# Akkermansia muciniphila plsX Phosphate acyltransferase [B2UMF9]

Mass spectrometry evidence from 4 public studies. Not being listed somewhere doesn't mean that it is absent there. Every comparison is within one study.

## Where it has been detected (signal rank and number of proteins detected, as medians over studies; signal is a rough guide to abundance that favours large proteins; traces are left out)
• cultured cells; rank 390 of 1400 (3 studies, 120 to 440)

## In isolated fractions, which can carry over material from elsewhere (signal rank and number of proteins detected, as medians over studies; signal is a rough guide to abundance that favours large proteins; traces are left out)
• cultured cells, extracellular vesicles; rank 150 of 1200 (1 study)

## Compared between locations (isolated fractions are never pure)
• secreted fractions of Akkermansia muciniphila culture medium | extracellular vesicles vs EV-free supernatant | 3.3x higher (n=3)